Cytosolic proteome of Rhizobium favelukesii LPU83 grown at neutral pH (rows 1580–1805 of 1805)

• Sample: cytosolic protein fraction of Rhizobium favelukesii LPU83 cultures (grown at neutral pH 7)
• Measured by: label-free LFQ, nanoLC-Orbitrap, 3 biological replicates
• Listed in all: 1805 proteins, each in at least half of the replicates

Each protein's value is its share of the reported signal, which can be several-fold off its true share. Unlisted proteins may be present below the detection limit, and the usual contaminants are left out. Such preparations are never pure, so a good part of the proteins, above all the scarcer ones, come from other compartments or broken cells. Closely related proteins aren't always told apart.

Gene	Description	Abundance (ppm)	Seen in
LPU83_0411	Putative carboxypeptidase-related protein	14	3/3
LPU83_pLPU83c_0629	Putative HTH-type transcriptional regulator Smed_0045	14	3/3
LPU83_2038	Oxidoreductase domain-containing protein	14	2/3
LPU83_pLPU83d_1915	ABC-type uncharacterized transport system, periplasmic component	14	3/3
LPU83_pLPU83c_0526	Putative ABC transporter extracellular-binding protein yurO	13	3/3
LPU83_2319	ATP-dependent Clp protease ATP-binding subunit clpX	13	3/3
lolD	Lipoprotein-releasing system ATP-binding protein LolD	13	3/3
LPU83_pLPU83d_0350	Nucleotidyltransferase-like domain-containing protein	13	2/3
LPU83_pLPU83b_0415	GntR family transcriptional regulator	13	3/3
LPU83_pLPU83c_0678	Spermidine/putrescine-binding periplasmic protein SPBP	13	3/3
xdhB	Xanthine dehydrogenase large subunit	13	3/3
LPU83_pLPU83c_0011	Plasmid maintenance toxin (PemK-like)	13	3/3
prsE	Type I secretion system membrane fusion protein PrsE	13	3/3
LPU83_1906	Putative conserved protein	13	3/3
gph	Phosphoglycolate phosphatase	13	2/3
cobB	Hydrogenobyrinate a,c-diamide synthase	13	2/3
xylR1	Xylose repressor	13	2/3
nuoB	NADH-quinone oxidoreductase subunit B	13	3/3
LPU83_1552	Uncharacterized protein	13	3/3
secG	Obscurin	13	2/3
LPU83_3242	Putative 3-methyladenine DNA glycosylase	13	3/3
sqdB	NAD-dependent epimerase/dehydratase	13	3/3
LPU83_0924	Secreted protein	13	2/3
LPU83_1296	YCII-related domain-containing protein	13	3/3
Myg1	UPF0160 protein	12	2/3
LPU83_1038	Secreted protein	12	2/3
idnD	L-idonate 5-dehydrogenase	12	2/3
LPU83_1282	Proline dehydrogenase transcriptional activator	12	3/3
cysA2	Sulfate/thiosulfate import ATP-binding protein CysA	12	2/3
cobA	Uroporphyrin-III C-methyltransferase	12	2/3
exsF	Putative transcriptional regulator ycf27 OmpR-like protein	12	2/3
lpxC	UDP-3-O-acyl-N-acetylglucosamine deacetylase	12	2/3
LPU83_1175	Polymerase nucleotidyl transferase domain-containing protein	12	2/3
repA1	Plasmid partitioning protein RepA	12	2/3
dnaE1	DNA-directed DNA polymerase	12	3/3
fbcC	Ubiquinol-cytochrome c reductase cytochrome c1 subunit	12	2/3
LPU83_1295	YCII-related domain-containing protein	12	3/3
LPU83_2702	DUF488 domain-containing protein	12	3/3
LPU83_0048	GCN5-related N-acetyltransferase	12	2/3
LPU83_4047	Putative conserved protein	12	2/3
LPU83_3773	Putative transmembrane oxidoreductase protein	12	3/3
glnT	Glutamine synthetase	12	3/3
LPU83_2858	Uncharacterized protein	12	2/3
LPU83_pLPU83c_0301	NapD-like protein	12	2/3
LPU83_1922	TetR family transcriptional regulator	12	2/3
LPU83_3839	Putative conserved protein	11	2/3
repB3	Putative replication protein B	11	2/3
LPU83_pLPU83b_0433	HipA domain-containing protein	11	3/3
LPU83_4150	3-methylcrotonyl-CoA carboxylase	11	3/3
GYG2	Glycogenin-2 GN-2	11	3/3
fbcB	Cytochrome b	11	2/3
LPU83_0288	Putative conserved protein	11	2/3
rmlC	Putative dTDP-4-dehydrorhamnose 3,5-epimerase protein	11	2/3
LPU83_3646	CYTH domain-containing protein	11	2/3
LPU83_0715	Short-chain dehydrogenase/reductase SDR	11	3/3
terB	Tellurite resistance protein	11	2/3
LPU83_0162	MerR family transcriptional regulator	11	2/3
LPU83_pLPU83b_0386	ATP-grasp domain-containing protein	11	3/3
coaE	Dephospho-CoA kinase	11	3/3
LPU83_pLPU83d_1497	Glycine/D-amino acid oxidase, deaminating	11	2/3
LPU83_pLPU83d_0759	Glycogen debranching enzyme	11	3/3
LPU83_pLPU83c_0709	Sulfonate/nitrate/taurine transport system substrate-binding protein	11	2/3
LPU83_0120	Putative conserved protein	11	3/3
tatB	Sec-independent protein translocase protein TatB	11	2/3
kdpE	Two-component response regulator	11	3/3
LPU83_pLPU83c_0209	Multiple sugar transport system substrate-binding protein	11	2/3
LPU83_pLPU83d_1273	DJ-1/PfpI family protein	11	2/3
dhaL	Gamma-glutamyl-gamma-aminobutyraldehydedehydrogenase	11	3/3
hipO1	Hippurate hydrolase	11	2/3
LPU83_4195	Propionyl-CoA synthetase	10	3/3
ntaA3	Monooxygenase protein	10	2/3
hsp	Molecular chaperone small heat shock protein	10	2/3
LPU83_pLPU83c_0389	ABC transporter periplasmic-binding protein ytfQ	10	2/3
dctD	C4-dicarboxylate transport transcriptional regulatory protein	10	2/3
LPU83_1216	VOC domain-containing protein	10	2/3
acvB	Virulence factor family protein	10	2/3
lipA3	Lipoyl synthase	10	2/3
LPU83_0202	Putative LysR family transcriptional regulator	10	2/3
LPU83_3722	Multidrug efflux transporter	10	3/3
LPU83_pLPU83c_0261	Transcriptional regulator	10	2/3
LPU83_3273	Lectin	10	2/3
ilvG	Thiamine pyrophosphate protein	10	2/3
tdk	Thymidine kinase	10	3/3
LPU83_pLPU83d_1338	Periplasmic component of amino acid ABC-type transporter/signal transduction system	10	3/3
pabB	Para-aminobenzoate synthetase component I	9.9	3/3
LPU83_pLPU83d_1504	Transcriptional regulator/sugar kinase	9.9	3/3
LPU83_0474	Putative glyoxalase protein	9.9	2/3
LPU83_4100	Putative transcriptional regulator protein, LuxR family	9.9	2/3
LPU83_3007	Polysaccharide deacetylase	9.8	2/3
LPU83_0684	Ubiquinone/menaquinone biosynthesis methyltransferase ubiE	9.8	3/3
pal	Outer membrane lipoprotein omp16 Minor outer membrane protein omp16	9.8	2/3
LPU83_0584	IS66 insertion sequence transposase protein	9.8	3/3
LPU83_pLPU83d_0595	Isochorismatase family protein	9.8	3/3
NAGK	ATPase BadF/BadG/BcrA/BcrD type	9.7	3/3
LPU83_0015	Putative glutathione S-transferase	9.7	3/3
ruvA	Holliday junction ATP-dependent DNA helicase RuvA	9.7	3/3
LPU83_1294	YCII-related domain-containing protein	9.7	3/3
mnmE	tRNA modification GTPase MnmE	9.7	2/3
LPU83_0528	Succinylglutamate desuccinylase/aspartoacylase	9.7	2/3
pepT	Peptidase T	9.6	2/3
psd	Phosphatidylserine decarboxylase proenzyme	9.6	3/3
cobK	Precorrin-6A reductase	9.6	2/3
LPU83_3010	Transcription regulator PadR N-terminal domain-containing protein	9.5	3/3
LPU83_3617	N-acyl amino acid synthase FeeM catalytic core domain-containing protein	9.4	2/3
cpaE	Pilus assembly protein, response regulator protein	9.4	2/3
lgtE	Lacto-N-neotetraose biosynthesis glycosyltransferase lgtE	9.1	2/3
nasT	Transcriptional regulatory protein walR	9	2/3
rbsB1	Simple sugar transport system substrate-binding protein	9	3/3
LPU83_pLPU83b_0109	MurR/RpiR family transcriptional regulator	8.9	2/3
LPU83_pLPU83d_1256	HTH tetR-type domain-containing protein	8.9	3/3
bcp	Peroxiredoxin Q/BCP	8.8	2/3
mepA	Penicillin-insensitive murein endopeptidase	8.8	2/3
dacF1	D-alanyl-D-alanine carboxypeptidase (Penicillin-binding protein 5/6)	8.8	2/3
LPU83_pLPU83c_0487	Uncharacterized protein	8.8	2/3
LPU83_3216	tRNA/rRNA methyltransferase SpoU type domain-containing protein	8.7	2/3
LPU83_pLPU83c_0701	Dimethylaniline monooxygenase (N-oxide forming)	8.6	3/3
LPU83_3178	Putative nucleotidyltransferase	8.5	2/3
rirA	HTH-type transcriptional regulator nsrR	8.5	2/3
LPU83_2039	Acetate CoA-transferase YdiF	8.4	3/3
soxG	Sarcosine oxidase, subunit gamma	8.4	3/3
LPU83_pLPU83d_1422	N-acetyltransferase domain-containing protein	8.3	2/3
LPU83_3936	Putative conserved protein	8.3	2/3
LPU83_pLPU83d_0358	DUF995 domain-containing protein	8.3	2/3
LPU83_pLPU83d_0683	Putative membrane protein	8.3	2/3
LPU83_1610	Replication-associated recombination protein A	8.3	3/3
priA	Primosomal protein N	8.3	3/3
LPU83_2783	Oxidoreductase domain protein	8.2	2/3
pabC	Uncharacterized protein	8.1	3/3
mfd	Transcription-repair-coupling factor	8	2/3
ftsA	Cell division protein FtsA	8	2/3
lipA1	17 kDa surface antigen	8	2/3
REE1	Uncharacterized protein	7.9	2/3
LPU83_3669	HTH-type transcriptional repressor purR Purine nucleotide synthesis repressor	7.8	2/3
LPU83_3332	Dihydrodipicolinate synthase	7.8	2/3
LPU83_1306	Host attachment protein	7.7	3/3
LPU83_pLPU83d_0030	Transcriptional regulator	7.5	3/3
holA	DNA polymerase III subunit delta	7.5	2/3
LPU83_pLPU83c_0143	Putative binding protein BruAb2_0484	7.5	3/3
LPU83_pLPU83a_0021	YtkA-like domain-containing protein	7.5	3/3
LPU83_1848	Putative conserved protein	7.4	2/3
LPU83_1291	Undecaprenyl-phosphate 4-deoxy-4-formamido-L-arabinose transferase	7.4	3/3
ackA	Acetate kinase	7.3	2/3
ibpA	Small heat shock protein ibpA 16 kDa heat shock protein A	7.2	2/3
LPU83_pLPU83b_0090	Peptidase S58 DmpA	7.2	3/3
mctR	Oxygen regulatory protein nreC Nitrogen regulation protein C	7.2	3/3
hutH	Histidine ammonia-lyase protein	7.2	2/3
proB	Glutamate 5-kinase	7.1	3/3
NIA1	Nitrate reductase	7.1	2/3
LPU83_pLPU83c_0747	Hydroxypyruvate isomerase	7.1	2/3
LPU83_pLPU83b_0303	Uncharacterized protein	7.1	2/3
hflC	Protein HflC	7.1	3/3
exoY	Undecaprenyl-phosphate galactose phosphotransferase	7.1	2/3
LPU83_2516	Uncharacterized protein	7	2/3
mltA	Membrane-bound lytic murein transglycosylase protein	7	2/3
LPU83_pLPU83a_0063	Uncharacterized protein	6.9	2/3
LPU83_pLPU83c_0155	Uncharacterized protein	6.9	2/3
fabG1	3-oxoacyl-[acyl-carrier-protein] reductase	6.8	3/3
LPU83_2699	Multidrug resistance protein mdtA Multidrug transporter mdtA	6.7	2/3
rrpX	Peroxide stress-activated histidine kinase mak1	6.7	2/3
hemK	Release factor glutamine methyltransferase	6.6	2/3
yidC	Membrane protein insertase YidC	6.6	2/3
recG	ATP-dependent DNA helicase RecG	6.6	2/3
LPU83_1477	Metal-binding protein	6.6	2/3
LPU83_0948	Uncharacterized protein	6.5	2/3
rsmI	Ribosomal RNA small subunit methyltransferase I	6.5	2/3
ssuD1	Alkanesulfonate monooxygenase	6.5	2/3
LPU83_pLPU83d_0071	Cystathionine beta-lyase/cystathionine gamma-synthase	6.5	3/3
LPU83_pLPU83d_1281	HTH-type transcriptional regulator LacI family	6.4	2/3
LPU83_1936	Glycosyl transferase family 2e	6.4	2/3
proV	Glycine betaine/proline transport system ATP-binding protein	6.4	3/3
LPU83_pLPU83d_1629	NADP oxidoreductase coenzyme F420-dependent	6.3	2/3
LPU83_1284	Zinc-binding alcohol dehydrogenase family protein	6.2	3/3
LPU83_pLPU83d_1143	Transcriptional regulator	6.1	2/3
kdsB2	3-deoxy-manno-octulosonate cytidylyltransferase protein	6.1	2/3
LPU83_pLPU83d_0851	DUF2332 domain-containing protein	6	2/3
LPU83_pLPU83c_0708	Putative HTH-type transcriptional regulator yybE	6	2/3
LPU83_0294	Putative MarR family transcriptional regulator	6	3/3
LPU83_0414	Putative GntR family transcriptional regulator	6	2/3
LPU83_pLPU83d_0002	Plasmid partitioning protein RepB	5.9	2/3
pcaQ	HTH-type transcriptional regulator PcaQ	5.7	2/3
phnA	Phosphonoacetate hydrolase	5.7	2/3
LPU83_pLPU83c_0188	Phosphate ABC transporter substrate-binding protein	5.6	2/3
rbtD1	Ribitol 2-dehydrogenase	5.6	2/3
LPU83_pLPU83d_1430	Transcriptional regulator	5.6	2/3
LPU83_pLPU83d_1506	Uncharacterized protein	5.5	3/3
hspD	Small heat shock protein	5.5	2/3
LPU83_0585	Putative conserved protein	5.5	2/3
gfa	Glutathione-dependent formaldehyde-activating enzyme	5.5	2/3
LPU83_3863	Bifunctional deaminase-reductase domain protein	5.5	2/3
parA	Site-specific recombinase/resolvase	5.4	3/3
miaA	tRNA dimethylallyltransferase	5.3	2/3
LPU83_4071	ABC transporter ATP-binding protein	5.2	2/3
LPU83_pLPU83d_0518	Transcription regulator	5.2	2/3
folK	2-amino-4-hydroxy-6-hydroxymethyldihydropteridine pyrophosphokinase	5.2	2/3
LPU83_0511	Putative conserved protein	5.1	2/3
ruvX	Putative pre-16S rRNA nuclease	5	2/3
aat1	Leucyl/phenylalanyl-tRNA--protein transferase	5	2/3
otsB	Trehalose 6-phosphate phosphatase	5	3/3
ftsE	Cell division ATP-binding protein	5	3/3
LPU83_pLPU83d_0307	Putative two-component response regulator protein	4.9	2/3
LPU83_3131	HTH marR-type domain-containing protein	4.9	2/3
LPU83_3779	Putative conserved protein	4.9	3/3
LPU83_1766	Protease synthase and sporulation negative regulatory protein	4.8	2/3
LPU83_0719	CENP-V/GFA domain-containing protein	4.8	2/3
LPU83_3313	3-keto-5-aminohexanoate cleavage enzyme	4.8	3/3
LPU83_3028	Carbapenem-hydrolyzing beta-lactamase transcriptional activator	4.8	2/3
LPU83_0636	Uncharacterized protein	4.7	2/3
LPU83_1327	Putative hydrolase	4.6	2/3
gcvT1	Aminomethyltransferase	4.5	2/3
LPU83_pLPU83d_0242	3-hydroxyacyl-CoA dehydrogenase	4.4	2/3
LPU83_pLPU83d_1511	IclR family transcriptional regulator	4.3	2/3
LPU83_2868	Aldo/keto reductase	4.2	2/3
LPU83_pLPU83d_0315	Beta-lactamase domain protein	4.2	3/3
LPU83_0767	Inner membrane protein ybaL	4	2/3
aroK	Shikimate kinase	3.9	2/3
LPU83_pLPU83d_1713	Bacterial bifunctional deaminase-reductase C-terminal domain-containing protein	3.7	2/3
LPU83_pLPU83a_0115	Uncharacterized protein	3.6	3/3
LPU83_pLPU83c_0111	Putative HTH-type transcriptional regulator ydhC	3.3	2/3
irr	Iron transcriptional regulator protein	3.3	2/3
tolQ	Protein tolQ	3.1	2/3
dnaA	Chromosomal replication initiator protein DnaA	2.9	2/3
LPU83_3604	DUF1254 domain-containing protein	2.8	2/3
LPU83_3460	Protein dinB	2.6	2/3
LPU83_pLPU83c_0713	Glycolate oxidase subunit glcD	2.5	2/3
LPU83_pLPU83d_0128	Family 3 adenylate cyclase	2.2	2/3
goxB	Oxidoreductase	2	2/3